== Homo sapiens DESI1 – Desumoylating isopeptidase 1 ==

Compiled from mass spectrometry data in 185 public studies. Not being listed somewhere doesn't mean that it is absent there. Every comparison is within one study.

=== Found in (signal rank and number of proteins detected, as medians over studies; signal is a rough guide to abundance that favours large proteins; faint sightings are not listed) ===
telencephalic organoids — no. 1400 of 5900 (1 study)
OPM-2 cells — no. 1700 of 8100 (1 study)
SK-MEL-2 cells — no. 1900 of 6600 (1 study)
cultured adipocytes — no. 2000 of 6000 (1 study)
substantia nigra — no. 1900 of 5000 (2 studies, 980 to 2900)
melanoma cells — no. 2400 of 7400 (1 study)
LP-1 cells — no. 2600 of 8100 (1 study)
RPMI-8226 cells — no. 2400 of 6200 (2 studies, 2100 to 2600)
KMS-34 cells — no. 2100 of 4700 (1 study)
22Rv1 cells — no. 2400 of 6000 (3 studies, 2300 to 3400)
skin organoid epidermis — no. 2700 of 7100 (1 study)
aortic endothelial cells — no. 3000 of 8600 (1 study)
brain endothelial cells — no. 3000 of 8500 (1 study)
blood outgrowth endothelial cells — no. 3100 of 8300 (1 study)
U2OS cells — no. 3100 of 8100 (4 studies, 1600 to 4300)
liver endothelial cells — no. 3200 of 8400 (1 study)
SW480 cells — no. 3300 of 8800 (2 studies, 3300 to 3400)
A549 cells — no. 3200 of 8200 (5 studies, 2400 to 6000)
HT-29 cells — no. 3400 of 9100 (3 studies, 3200 to 4100)
lung endothelial cells — no. 3300 of 8500 (1 study)
lymphoma cell lines — no. 3500 of 9100 (1 study)
kidney endothelial cells — no. 3400 of 8500 (1 study)
nasal mucosa — no. 2400 of 4000 (1 study)
keratinocytes — no. 2400 of 4000 (1 study)
SeAx cells — no. 2300 of 3500 (1 study)
Flp-In 293 cells — no. 3400 of 7700 (1 study)
foreskin fibroblasts — no. 2700 of 4800 (1 study)
cardiac endothelial cells — no. 3600 of 8400 (1 study)
HUVEC — no. 3600 of 8500 (3 studies, 3100 to 4000)
embryoid bodies — no. 2800 of 4700 (1 study)
LNCaP cells — no. 3300 of 6300 (2 studies, 3200 to 3400)
HEK293T cells — no. 3500 of 7200 (19 studies, middle half 3400 to 4300)
A2780 cells — no. 3700 of 7600 (2 studies, 3600 to 3800)
induced neurons — no. 4000 of 8700 (2 studies, 3500 to 4600)
QBI-293 cells — no. 3600 of 7000 (1 study)
T24 cells — no. 3800 of 7700 (2 studies, 3800 to 3900)
HCT116 cells — no. 3800 of 7200 (5 studies, 2600 to 6100)
H4 cells — no. 3200 of 5100 (1 study)
MEG-01 cells — no. 3900 of 7400 (1 study)
HAP1 cells — no. 3900 of 7600 (5 studies, 2200 to 5200)
hTERT RPE-1 cells — no. 4000 of 7800 (2 studies, 3200 to 4800)
HEK293 cells — no. 3900 of 7300 (17 studies, middle half 2800 to 5100)
Hs 578T cells — no. 3400 of 5500 (1 study)
temporal cortex — no. 3400 of 5300 (1 study)
DLD-1 cells — no. 4600 of 9300 (2 studies, 4500 to 4600)
umbilical vein endothelial cells — no. 3800 of 6200 (2 studies, 3700 to 3800)
fibroblasts — no. 3900 of 6800 (1 study)
prostate cancer cells — no. 4800 of 9600 (1 study)
MIA PaCa-2 cells — no. 4100 of 6900 (2 studies, 3300 to 4900)
RKO cells — no. 3800 of 5900 (1 study)
HepG2 cells — no. 4600 of 8900 (2 studies, 4500 to 4800)
endothelial colony forming cells — no. 4500 of 8300 (1 study)
AGS cells — no. 4000 of 6500 (2 studies, 3500 to 4500)
NCI-H1975 cells — no. 4400 of 7900 (1 study)
RC-K8 cells — no. 4500 of 7800 (1 study)
Panc-1 cells — no. 4100 of 6600 (2 studies, 2800 to 5500)
EGI-1 cells — no. 3900 of 5800 (1 study)
EA.hy926 cells — no. 4600 of 7900 (2 studies)
A549 cells (Homo sapiens with Influenza A virus) — no. 3800 of 5600 (3 studies, 1400 to 5800)
Ewing sarcoma cells — no. 4400 of 7300 (1 study)
Calu-3 cells (Homo sapiens with Severe acute respiratory syndrome coronavirus 2) — no. 4500 of 7500 (2 studies, 3800 to 5100)
tumor pericytes — no. 3900 of 5600 (1 study)
iPSC-derived dopaminergic neurons — no. 4900 of 8800 (1 study)
MCF10A cells — no. 4500 of 7400 (3 studies, 2700 to 4800)
EBC-1 cells — no. 4400 of 7100 (1 study)
cancer-associated fibroblasts — no. 4200 of 6400 (1 study)
U1 cells (Homo sapiens with Human immunodeficiency virus 1) — no. 4200 of 6400 (1 study)
U937 cells — no. 4200 of 6400 (1 study)
DU145 cells — no. 4200 of 6200 (2 studies, 3900 to 4400)
BLM cells — no. 4700 of 7700 (1 study)
GAMG cells — no. 4300 of 6600 (1 study)
THP-1 macrophages — no. 4500 of 7100 (1 study)
SK-MEL-28 cells — no. 5600 of 11000 (1 study)
293T cells — no. 4700 of 7600 (1 study)
Huh7 cells — no. 4900 of 8200 (3 studies, 3100 to 7000)
induced pluripotent stem cells — no. 4800 of 7800 (4 studies, 4600 to 5000)
293T cells (Homo sapiens with Severe acute respiratory syndrome coronavirus 2) — no. 4800 of 7600 (1 study)
OCI-Ly1 cells — no. 4900 of 7900 (1 study)
HFFF-TERT fibroblasts — no. 4600 of 7000 (1 study)
SH-SY5Y cells — no. 5300 of 9400 (5 studies, 3500 to 6300)
A375 cells — no. 5000 of 8000 (4 studies, 2600 to 5600)
Huh7 cells (Homo sapiens with Severe acute respiratory syndrome coronavirus 2) — no. 4800 of 7600 (1 study)
neural stem cells — no. 5100 of 8400 (2 studies, 4700 to 5500)
K562 cells — no. 4700 of 7100 (7 studies, 3400 to 5500)
HMy2.C1R cells — no. 4900 of 7700 (1 study)
HFFF-TERT fibroblasts (Homo sapiens with Vaccinia virus) — no. 4700 of 7200 (1 study)
cancer cell lines — no. 4700 of 6900 (2 studies, 4400 to 5000)
lung adenocarcinoma cells — no. 4700 of 7100 (2 studies, 3800 to 5700)
Jurkat cells — no. 4800 of 7500 (3 studies, 3500 to 5700)
iPSC-derived astrocytes (Homo sapiens with JC polyomavirus) — no. 4900 of 7600 (1 study)
OVCAR-8 cells — no. 4600 of 6600 (1 study)
HEK293 Flp-In cells — no. 5200 of 8400 (1 study)
MDA-MB-231 cells — no. 5600 of 9500 (2 studies, 5400 to 5700)
SaOS-2 cells — no. 4800 of 7000 (1 study)
THP-1 cells — no. 4800 of 7100 (1 study)
1321N1 cells — no. 6000 of 11000 (1 study)
iPSC-derived cardiomyocytes — no. 5400 of 8800 (2 studies, 4200 to 6600)
THP-1 macrophages (Homo sapiens with Vaccinia virus) — no. 5000 of 7200 (1 study)
SK-MEL-147 cells — no. 5200 of 8000 (1 study)
MEL202 R625G-DEG cells — no. 5200 of 7900 (1 study)
U-87 MG cells — no. 5100 of 7400 (1 study)
SNU-C5 cells — no. 5500 of 8000 (1 study)
medulloblastoma — no. 5700 of 8200 (1 study)
medulloblastoma tumor — no. 5800 of 8300 (1 study)
SNU-C5 cells (Homo sapiens with Escherichia coli) — no. 6100 of 9100 (1 study)
SW1463 cells — no. 5900 of 8600 (1 study)
colorectal tumor — no. 6500 of 10000 (1 study)
MDA-MB-468 cells — no. 6900 of 11000 (1 study)
LS180 cells — no. 7200 of 11000 (1 study)

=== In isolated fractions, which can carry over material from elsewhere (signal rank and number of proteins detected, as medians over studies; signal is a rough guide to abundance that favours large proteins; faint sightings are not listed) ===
angular gyrus, sarkosyl-insoluble fraction — no. 1400 of 7500 (1 study)

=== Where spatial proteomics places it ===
cytosol — HEK293 cells, SGBS adipocytes, SGBS preadipocytes
cytoplasm — liver
mitochondrion (UniProt gives cytoplasm and nucleus) — iNeurons

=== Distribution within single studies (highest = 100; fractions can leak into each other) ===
haematopoietic and lymphoid cancer cell lines 100, skin cancer cell lines 72, prostate cancer cell lines 68, large intestine cancer cell lines 59, down to biliary tract cancer cell lines 20
SK-BR-3 cells 100, HCC1937 cells 74, HCC1569 cells 72, HCC1954 cells 68, down to MCF7 cells 41
HCC38 cells 100, HCC1419 cells 59, T47D cells 58, SUM149PT cells 52, down to MCF7 cells 39
A3 cells 100, COG-LL-356h cells 88, TANOUE cells 84, Jurkat cells 81, down to COG-LL-319h cells 28
SK-MEL-2 cells 100, NCI-H1975 cells 59, BLM cells 47, Jurkat cells 40, down to MCF7 cells 18
fractions of neural stem cells: cytosol 100, whole 80, nucleus 37

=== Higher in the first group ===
human 22Rv1 prostate cancer cells vs human RWPE-1 benign prostate epithelial cells | 22Rv1 prostate cancer cells vs benign RWPE-1 cells, both in MEM | 2.9x (n=3)
primary B cells isolated from human peripheral blood and cultured | EBV infection (2 days) vs uninfected | 4.8x (n=3)
primary B cells isolated from human peripheral blood and cultured | EBV infection (4 days) vs uninfected | 4.9x (n=3)
primary B cells isolated from human peripheral blood and cultured | EBV infection (7 days) vs uninfected | 3.9x (n=3)
primary B cells isolated from human peripheral blood and cultured | EBV infection (14 days) vs uninfected | 4x (n=3)
primary B cells isolated from human peripheral blood and cultured | EBV infection (28 days) vs uninfected | 4.7x (n=3)
crude chromatin fraction of human HEK293 cells | heat shock vs control | 7.5x (n=3)
crude chromatin fraction of human HEK293 cells | heat shock followed by recovery vs control | 7.3x (n=3)
human Flp-In T-REx HEK293 cells inducibly expressing V5-FLAG-tagged GCase or empty vector | L444P GCase overexpression vs empty vector | 1.4x (n=2)
human HT-1080 fibrosarcoma cells | elesclomol with CuCl2 vs vehicle (DMSO) | 1.4x (n=3)
proliferative early-passage human IMR90 lung fibroblasts | Inflachromene (5 days) vs untreated | 1.8x (n=3)
human iPSC-derived cells carrying doxycycline-inducible NGN2, cultured feeder-free | day 7 of neuronal induction vs undifferentiated iPSCs | 1.8x (n=3)
human iPSC-derived cells carrying doxycycline-inducible NGN2, cultured feeder-free | day 14 of neuronal induction vs undifferentiated iPSCs | 2x (n=3)
human induced pluripotent stem cells differentiated into keratinocytes in culture | passage 0 vs day 17 of differentiation | 1.8x (n=5)
human iPSC-derived (KOLF2.1J) neurons differentiated for 21 days | HSV-1 (MOI 1, 5 days) vs mock infection | 1.6x (n=3)
human JeKo-1 mantle cell lymphoma cells with CRISPR activation | CTL019 CAR-T cells (3 days) vs no CAR-T cells, non-targeting control | 3.5x (n=3)
human JMSU1 bladder cancer cells | erdafitinib-resistant vs parental | 2.2x (n=3)
human LNCaP prostate cancer cells vs human RWPE-1 benign prostate epithelial cells | LNCaP prostate cancer cells vs benign RWPE-1 cells, both in MEM | 2.9x (n=3)
IL-2 expanded human MAIT cells isolated from blood and cultured | stimulation (anti-CD3/CD28, IL-12, IL-18, 18 h) vs IL-2 only | 2.6x (n=4)
human MCF7 breast cancer cells | long-term estrogen-deprived (LTED) cells in their own estrogen-free medium vs parental cells in normal medium | 1.6x (n=3)
human MCF7 breast cancer cells | tamoxifen-resistant (TAMR) cells with 4-hydroxytamoxifen vs parental cells in normal medium | 1.6x (n=3)
human OMM2.5 uveal melanoma cells expressing Cas9 with a doxycycline-inducible CDS2 sgRNA | doxycycline-induced CDS2 knockout vs DMSO vehicle | 1.4x (n=3)
human OPM2 multiple myeloma cells | 3 nM carfilzomib (16 h) vs DMSO | 1.3x (n=3)
in vitro differentiated human SGBS adipocytes | 10 µM TBBPS vs DMSO (8 days) | 2.9x (n=4)
in vitro differentiated human SGBS adipocytes | 10 µM TCBPS vs DMSO (8 days) | 2.2x (n=4)
human SH-SY5Y neuroblastoma cells | differentiated vs undifferentiated, wild type | 1.5x (n=3)
human U251 glioblastoma cells under continuous temozolomide treatment | temozolomide for 3 days vs untreated | 2.2x (n=5)
human U251 glioblastoma cells under continuous temozolomide treatment | temozolomide for 6 days vs untreated | 2.8x (n=5)
human U251 glioblastoma cells under continuous temozolomide treatment | temozolomide for 10 days vs untreated | 1.9x (n=5)

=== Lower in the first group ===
human A375 melanoma cells | riboflavin-deficient vs 1 µM riboflavin medium, 144 h | 1.6x (n=5)
embryoid bodies differentiated from human H9 embryonic stem cells vs human H9 embryonic stem cells | embryoid body differentiation vs undifferentiated stem cells | 1.4x (n=3)
laser-microdissected epithelial cells from human fallopian tube lesions and high-grade serous carcinoma | invasive carcinoma vs FOXJ1-negative epithelium | 1.6x (n=6)
human HCT-116 colon cancer cells | CB039 (24 h) vs DMSO | 1.6x (n=4)
human HCT116 cells | indisulam (24 h) vs DMSO | 2.2x (n=6)
human HEK293 cells | COX6B1 knockout vs wild type | 1.9x (n=3)
human HEK293 cells | ATP5F1B knockout vs wild type | 1.7x (n=3)
human HEK293T cells | HBO1 overexpression vs empty vector | quantified only in vector control (n=3)
human HEK293T cells | chronic heat stress 39 °C for 1 day vs 37 °C, wild type | 1.6x (n=3)
human HEK293T cells | chronic heat stress 39 °C for 4 days vs 37 °C, wild type | 1.6x (n=3)
human HEK293T cells | chronic heat stress 39 °C for 1 day vs 37 °C, Hsp90α knockout | 2.1x (n=3)
human HEK293T cells | chronic heat stress 39 °C for 1 day vs 37 °C, Hsp90β knockout | 2x (n=3)
human HEK293T cells | chronic heat stress 39 °C for 4 days vs 37 °C, Hsp90β knockout | 1.5x (n=3)
hepatic progenitor cells (day 9 of differentiation) derived from human embryonic stem cells | HNF4A DNA-binding domain deletion vs wild type, at day 9 | 2x (n=4)
human HepG2 cells | PRMT6 knockout vs none, both in JMJD5 knockout cells | 2.9x (n=3)
human HL-60 acute myeloid leukemia cells | venetoclax-azacitidine resistant subline vs parental | 1.6x (n=4)
proliferative early-passage human IMR90 lung fibroblasts | serum starvation (0.01% FBS, 1 day) vs complete medium | 1.6x (n=3)
H9 human embryonic stem cells differentiating into induced neurons by NGN2 induction | day 4 vs day 0 of neuronal differentiation | 1.3x (n=2)
H9 human embryonic stem cells differentiating into induced neurons by NGN2 induction | day 6 vs day 0 of neuronal differentiation | 1.3x (n=2)
H9 human embryonic stem cells differentiating into induced neurons by NGN2 induction | day 8 vs day 0 of neuronal differentiation | 1.3x (n=2)
human Ff-I01 iPSCs differentiated into hepatocyte-like cells in 2D culture | day 7 of differentiation vs day 0 iPSCs | 1.5x (n=3)
human Ff-I01 iPSCs differentiated into hepatocyte-like cells in 2D culture | day 9 of differentiation vs day 0 iPSCs | 1.5x (n=3)
human Ff-I01 iPSCs differentiated into hepatocyte-like cells in 2D culture | day 11 of differentiation vs day 0 iPSCs | 1.5x (n=3)
human K562 cells stably transduced with a lentiviral vector | LIN28A overexpression vs empty vector | 1.3x (n=3)
human SH-SY5Y neuroblastoma cells | retinoic acid then retinoic acid plus TPA in 10% FBS for 6 days vs undifferentiated | 2.5x (n=3)
human SH-SY5Y neuroblastoma cells | retinoic acid in 3% FBS for 6 days vs undifferentiated | 1.9x (n=3)
human SK-N-BE2 neuroblastoma cells expressing Cas9 | MPP8 knockout vs non-targeting control | quantified only in NTC control (n=3)
human SUM159 breast cancer cells | MZ1-resistant vs parental | 4.9x (n=4)
PMA-differentiated human THP-1 macrophages | MVA infection (12 h) vs mock-infected (12 h) | 1.5x (n=2)
PMA-differentiated human THP-1 macrophages | MVA infection with cytosine arabinoside (12 h) vs mock-infected (12 h) | 1.5x (n=2)

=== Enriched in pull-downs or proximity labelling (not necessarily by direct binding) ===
anti-FLAG pull-downs from human HEK Flp-In T-REx 293 cells | N-terminally FLAG-HA-tagged FAM98A pull-down vs parental cells without construct | 2.1x (n=3)
Strep-Tactin pull-downs from human HEK293T whole cell extract | Strep-tagged ubiquitin pull-down vs empty beads | 5.2x (n=3)
streptavidin pull-downs of biotinylated proteins from human HEK293T cells transiently expressing APEX2 fusion proteins | GPER1-APEX2 proximity labelling vs APEX2-NES control | quantified only in GPER1-APEX2 (n=3)
streptavidin pull-downs of biotinylated proteins from human HEK293T cells transiently expressing APEX2 fusion proteins | GPER1-APEX2 with estradiol vs APEX2-NES control | quantified only in GPER1-APEX2 + E2 (n=3)

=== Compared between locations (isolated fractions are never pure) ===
Homo sapiens CD4+ T cells | nucleus vs cytosol, resting cells | 5.4x lower (n=3)
Homo sapiens CD4+ T cells | membrane/organelle fraction vs cytosol, resting cells | 2x lower (n=3)
Homo sapiens | HepG2 cells vs PH5CH hepatocytes | 2.5x lower (n=3)
Homo sapiens | hiPS cells vs HEK293 cells, both carrying inducible KRAB-dCas9 | 4.9x lower (n=3)
human neural stem cells | nucleus vs cytosol | 2.7x lower (n=4)

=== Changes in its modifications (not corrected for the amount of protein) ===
S25 phosphorylation (Q6ICB0): human RPE-1 retinal pigment epithelial cells | DYRK1A(WT)-SFB overexpression vs parental | 1.7x lower (n=4)
S25 phosphorylation (Q6ICB0): human RPE-1 retinal pigment epithelial cells | kinase-dead DYRK1A(K188R)-SFB vs wild-type DYRK1A-SFB overexpression | 1.9x higher (n=4)